Nckap1l – Nck-associated protein 1-like in Mus musculus [Q8K1X4]

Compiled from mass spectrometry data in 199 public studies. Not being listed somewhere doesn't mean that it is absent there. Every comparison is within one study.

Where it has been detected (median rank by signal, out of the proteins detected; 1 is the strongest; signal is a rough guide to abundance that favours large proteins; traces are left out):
- N9 microglia  rank 140 of 6300 (1 study)
- preosteoclasts  rank 270 of 5600 (1 study)
- B cells  rank 460 of 6000 (3 studies, 310 to 1100)
- spinal cord macrophages  rank 640 of 8400 (1 study)
- spleen B cells  rank 560 of 5900 (2 studies, 480 to 650)
- lymph node T cells  rank 620 of 7000 (1 study)
- lung neutrophils  rank 470 of 4000 (2 studies, 280 to 660)
- bone marrow neutrophils  rank 480 of 3700 (4 studies, 260 to 1100)
- cultured microglia  rank 660 of 7000 (1 study)
- activated B cells  rank 710 of 7800 (2 studies, 440 to 980)
- microglia  rank 640 of 5800 (8 studies, middle half 480 to 820)
- bone marrow pro/pre-B cells  rank 590 of 4200 (1 study)
- peritoneal exudate cells  rank 630 of 4700 (1 study)
- blood basophils  rank 570 of 3700 (1 study)
- bone marrow inflammatory monocytes  rank 830 of 6700 (1 study)
- osteoclasts  rank 600 of 3400 (1 study)
- alveolar macrophages  rank 660 of 4000 (1 study)
- MutuDC cells  rank 850 of 6400 (1 study)
- Th2 cells  rank 900 of 7200 (2 studies, 470 to 1300)
- CD4+ T cells  rank 900 of 6600 (8 studies, middle half 780 to 1300)
- AML cells  rank 840 of 5600 (1 study)
- synovial fluid  rank 510 of 2000 (1 study)
- bone marrow-derived macrophages  rank 800 of 4300 (12 studies, middle half 480 to 900)
- marginal zone B cells  rank 860 of 4900 (1 study)
- splenic marginal zone B cells  rank 870 of 4900 (1 study)
- blood progenitor cells  rank 1100 of 8300 (1 study)
- peritoneal mast cells  rank 870 of 4700 (1 study)
- peritoneal macrophages  rank 1000 of 6800 (1 study)
- cytotoxic T cells  rank 1000 of 6600 (5 studies, 950 to 1300)
- IMG microglial cells  rank 1200 of 7700 (2 studies, 1100 to 1200)
- γδT17 cells  rank 1000 of 6100 (1 study)
- J774A.1 cells  rank 1100 of 5900 (1 study)
- bone marrow monocytes  rank 900 of 4100 (1 study)
- naive CD8+ T cells  rank 960 of 4700 (2 studies, 650 to 1300)
- ML-1 cells  rank 1200 of 7000 (1 study)
- Th17 cells  rank 980 of 4600 (2 studies, 800 to 1200)
- thymus  rank 1300 of 7800 (3 studies, 860 to 2000)
- lineage-negative bone marrow cells  rank 960 of 4000 (1 study)
- Hoxb8-derived macrophages  rank 1100 of 5100 (2 studies, 1000 to 1200)
- natural killer cells  rank 1100 of 4600 (2 studies, 600 to 1600)
- activated splenocytes  rank 1200 of 5000 (1 study)
- T-cell blasts  rank 1100 of 4100 (1 study)
- immortalized macrophages  rank 1200 of 4900 (1 study)
- T cells  rank 1200 of 5100 (4 studies, 630 to 1900)
- naive CD4+ T cells  rank 1100 of 3800 (3 studies, 1100 to 1200)
- spleen  rank 1400 of 6300 (12 studies, middle half 1100 to 1800)
- CD8+ T cells  rank 1400 of 6500 (15 studies, middle half 1100 to 1700)
- blood myeloid cells  rank 1400 of 6000 (1 study)
- bone marrow-derived dendritic cells  rank 1000 of 2900 (2 studies, 950 to 1000)
- hematopoietic progenitor cells  rank 1500 of 6600 (1 study)
- bone marrow-derived macrophages (Mus musculus with Mycobacterium avium)  rank 870 of 2100 (1 study)
- bone marrow-derived dendritic cells (Mus musculus with Murine coronavirus)  rank 960 of 2600 (1 study)
- induced regulatory T cells  rank 1200 of 3800 (1 study)
- RAW264.7 cells  rank 1400 of 5300 (3 studies, 930 to 1900)
- splenic red pulp macrophages  rank 1600 of 6400 (1 study)
- BV-2 cells  rank 1600 of 6200 (3 studies, 1100 to 2300)
- forebrain  rank 1800 of 7600 (1 study)
- bone marrow  rank 1400 of 4400 (4 studies, 1300 to 1600)
- spleen T cells  rank 1200 of 3300 (1 study)
- macrophages  rank 1600 of 5500 (2 studies, 820 to 2300)
- BMA3.1A7 cells  rank 1600 of 5500 (1 study)
- RAW264.7 cells (Mus musculus with Streptococcus suis)  rank 1200 of 2800 (1 study)
- cortical astrocytes  rank 1800 of 6500 (1 study)
- Ba/F3 cells  rank 1600 of 4900 (3 studies, 1300 to 1700)
- back skin dermis  rank 1000 of 1900 (1 study)
- activated CD4+ T cells  rank 1600 of 4600 (2 studies, 1400 to 1800)
- liver-recruited macrophages  rank 1600 of 4600 (1 study)
- Hoxb8-derived neutrophils  rank 1500 of 3900 (1 study)
- calvaria  rank 1700 of 4600 (1 study)
- splenic CD4+ T cells  rank 1100 of 1700 (1 study)
- immortalized bone marrow-derived macrophages  rank 1800 of 4400 (5 studies, 580 to 2000)
- Hoxb8-FL cells  rank 1400 of 2600 (1 study)
- pre-B cells  rank 1500 of 3000 (2 studies, 1400 to 1500)
- cortical GFP-negative cells  rank 1900 of 4700 (1 study)
- dorsal root ganglion macrophages  rank 1200 of 1900 (1 study)
- striatum  rank 2600 of 8300 (2 studies, 1500 to 3700)
- activated T cells  rank 1400 of 2300 (1 study)
- ear dermis  rank 1300 of 2000 (1 study)
- inhibitory forebrain neurons  rank 1800 of 3800 (1 study)
- Hoxb8 progenitor cells  rank 2200 of 4800 (1 study)
- cortex  rank 2600 of 6700 (1 study)
- forearm bone  rank 2600 of 6400 (1 study)
- colon  rank 3000 of 8200 (2 studies, 960 to 5100)
- gonadal white adipocytes  rank 3000 of 7600 (1 study)
- pelvis  rank 2700 of 6100 (1 study)
- femur  rank 2900 of 6200 (1 study)
- preMegE bone marrow progenitors  rank 2500 of 4200 (1 study)
- muscle  rank 2300 of 3500 (1 study)
- visceral adipose tissue  rank 3800 of 8700 (1 study)
- hippocampus  rank 3300 of 6800 (3 studies, 2600 to 3800)
- lung  rank 3600 of 6800 (8 studies, middle half 3300 to 4800)
- preCFU-E bone marrow progenitors  rank 2900 of 4400 (1 study)
- lung tumor  rank 3300 of 5500 (1 study)
- small intestine  rank 3700 of 6900 (1 study)
- mast cells  rank 3600 of 6600 (1 study)
- diaphragm  rank 3700 of 6100 (1 study)
- MH22a cells  rank 3700 of 6300 (1 study)
- liver  rank 3900 of 6900 (8 studies, middle half 3200 to 4700)
- subcutaneous white adipose tissue  rank 3700 of 6100 (3 studies, 3500 to 4500)
- subcutaneous adipose tissue  rank 4600 of 8700 (1 study)
- brain endothelial cells  rank 3700 of 5500 (1 study)
- ovary  rank 4100 of 5900 (1 study)
- brain  rank 4700 of 7600 (3 studies, 3800 to 5100)
- gonadal adipose tissue  rank 4500 of 6400 (1 study)
- brown adipose tissue  rank 5100 of 7900 (1 study)
- kidney  rank 5600 of 9200 (2 studies, 5400 to 5700)
- mammary xenograft tumor (Homo sapiens with Mus musculus)  rank 5400 of 8100 (1 study)
- thoracic aorta  rank 5400 of 7900 (1 study)
- thalamus  rank 6100 of 8800 (1 study)

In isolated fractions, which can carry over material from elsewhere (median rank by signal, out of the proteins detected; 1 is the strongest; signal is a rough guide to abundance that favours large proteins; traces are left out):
- T-cell blasts, T-cell immunological synaptosomes  rank 71 of 3300 (1 study)
- T-cell blasts, exosomes  rank 180 of 3100 (1 study)
- cytotoxic T cells, extracellular vesicles  rank 110 of 590 (1 study)
- splenic dendritic cells, plasma membrane  rank 190 of 1400 (1 study)
- J774 macrophages, light membranes  rank 450 of 3100 (1 study)
- MH-S cells, extracellular vesicles  rank 570 of 4300 (1 study)
- bone marrow, cytoplasm  rank 840 of 7300 (1 study)
- bone marrow neutrophils, neutrophil extracellular traps  rank 810 of 4600 (1 study)
- induced regulatory T cells, cell surface  rank 650 of 2400 (1 study)
- striatum, synaptosomes  rank 1200 of 7800 (1 study)
- bone marrow neutrophils, neutrophil extracellular traps (Mus musculus with SFTS virus)  rank 970 of 4200 (1 study)
- bone marrow, membranes  rank 1500 of 8500 (1 study)

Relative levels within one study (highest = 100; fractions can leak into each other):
- spleen 100, thymus 76, lung 6
- microglia 100, cultured microglia 76, BV-2 cells 10
- brain 100, liver 70, kidney 57
- bone marrow 100, spleen 98, lung 32, subcutaneous white adipose tissue 28, down to stomach 12
- paw skin 100, dorsal root ganglion 33, sciatic nerve 30, dorsal spinal cord 18

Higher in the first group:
- Compound 27 Elovl1 inhibitor (7 days) vs vehicle [membrane fraction of bone marrow cells from INR leukemic mice co-cultured with bone marrow endothelial cells]: 1.6x (n=3)
- 4 weeks vs 1 week of age [brain of C57BL/6J mice]: 1.9x (n=9)
- lysolecithin lesion at 7 dpi vs no injection [corpus callosum of mice]: 4.7x (n=4)
- lysolecithin lesion at 14 dpi vs no injection [corpus callosum of mice]: 6x (n=5)
- treated vs untreated [distal colon of mice]: 2.4x (n=8)
- spared nerve injury vs sham, 10 days after surgery [L3-5 dorsal root ganglia of 12-week-old male mice]: 1.6x (n=6)
- RDEB vs wild type, 3-4 weeks old [forepaws of mice]: quantified only in RDEB 4 wk (n=3)
- medium from Atg7 knockout adipocytes vs medium from wild type adipocytes, both on high-fat diet [medium conditioned for 24 h by gonadal white adipose tissue adipocytes from high-fat-diet-fed mice]: 1.5x (n=4)
- heterozygous Chchd10 mutant knock-in vs wild type [heart tissue of mice]: 2.4x (n=4)
- day 4 neutrophils vs day 0 progenitors, control cells [neutrophils differentiated from mouse Hoxb8 cells for 4 days vs mouse Hoxb8 cell-derived progenitors, before differentiation]: 1.9x (n=3)
- old (20 months) vs young (3 months) [left atrium of male C57BL/6J mice]: 2.5x (n=5)
- CDAHFD vs regular chow [liver of mice]: 1.9x (n=6)
- CCl4 vs olive oil control [liver of male C57BL/6 mice]: 2x (n=3)
- hepatocyte-specific Atg7 knockout vs control [cytoplasmic fraction of livers from 3-month-old C57BL/6 mice]: 4.3x
- bleomycin-induced fibrosis at day 28 vs healthy day 0 [lung tissue of mice]: 2x (n=4)
- bleomycin (21 days) vs PBS, in wild type [lung of adult C57BL/6J mice]: 1.3x (n=3)
- cerulein-induced acute pancreatitis vs sham [pancreas of mice]: 2.8x (n=6)
- spared nerve injury vs sham surgery, 14 days after [sciatic nerve of 4-week-old male mice]: 1.8x (n=6)
- imiquimod with vehicle gel vs vehicle gel only [back skin of adult mice]: 2.7x (n=6)
- 4 weeks vs 1 week of age [spleen of C57BL/6J mice]: 2.5x (n=10)

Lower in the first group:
- LPS + IL-4 stimulation vs naive [primary B cells from mouse lymph nodes, activated in culture]: 1.6x (n=3)
- anti-CD40 + IL-4 (40 h) vs naive [B cells purified from lymph nodes of adult C57BL/6 mice]: 1.6x (n=3)
- anti-IgM + anti-CD40 (40 h) vs naive [B cells purified from lymph nodes of adult C57BL/6 mice]: 1.8x (n=3)
- anti-IgM + anti-CD40 + IL-4 (40 h) vs naive [B cells purified from lymph nodes of adult C57BL/6 mice]: 1.7x (n=3)
- anti-IgM + IL-4 (40 h) vs naive [B cells purified from lymph nodes of adult C57BL/6 mice]: 1.7x (n=3)
- CD3/CD28 activation for 48 h vs non-stimulated, empty vector [primary CD4+ T cells from mice transduced with an empty vector]: 1.7x (n=4)
- high-fat diet-induced obesity vs chow-fed control [inguinal white adipose tissue of adult male C57BL/6J mice]: 1.9x (n=5)
- NPLC0393 vs no NPLC0393, both with CCl4 [liver of male C57BL/6 mice]: 1.6x (n=3)
- activated (CD11a-positive) vs control (CD11a-negative) CD4+ T cells, in wild-type mice [flow-sorted splenic CD4+ T cells from Plasmodium chabaudi-infected mice at day 6 of infection]: 1.6x (n=3)
- cold (5 °C) vs thermoneutral (30 °C), 3 weeks [subcutaneous white adipose tissue of male C57BL/6J mice]: 1.8x (n=5)

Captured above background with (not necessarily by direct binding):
- GST-VASP-EVH1 pull-down without inhibitor vs with EVH1 inhibitor ProM [GST-VASP-EVH1 pull-downs from lysates of immature bone marrow-derived dendritic cells (GM-CSF differentiated) of mice]: 28x (n=2)
- GST-VASP-EVH1 pull-down without inhibitor vs with EVH1 inhibitor ProM, mature DCs [GST-VASP-EVH1 pull-downs from lysates of mature bone marrow-derived dendritic cells (GM-CSF differentiated, 0.2 µg/ml LPS) of mice]: 100x (n=2)

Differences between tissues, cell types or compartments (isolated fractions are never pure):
- GFP-positive interneurons vs GFP-negative cells, both sham [Mus musculus]: quantified only in GFP- sham (n=6)
- kidney vs brain [Mus musculus]: 1.8x lower (n=2)
- kidney vs liver, ZT4 [Mus musculus nuclear extract]: quantified only in Liver ZT4 (n=3)
- kidney vs liver, ZT10 [Mus musculus nuclear extract]: 2.1x higher (n=3)
- liver vs brain [Mus musculus]: 1.4x lower (n=2)
- sorted mast cells vs total peritoneal exudate cells [Mus musculus]: 2.2x lower (n=6)
- TIS vs parental cell lysate [Mus musculus T-cell blasts]: 49x higher (n=3)
- exosomes vs parental cell lysate [Mus musculus T-cell blasts]: 25x higher (n=3)
- TIS vs parental cell lysate [Mus musculus T-cell blasts]: 41x higher (n=3)
- exosomes vs parental cell lysate [Mus musculus T-cell blasts]: 19x higher (n=3)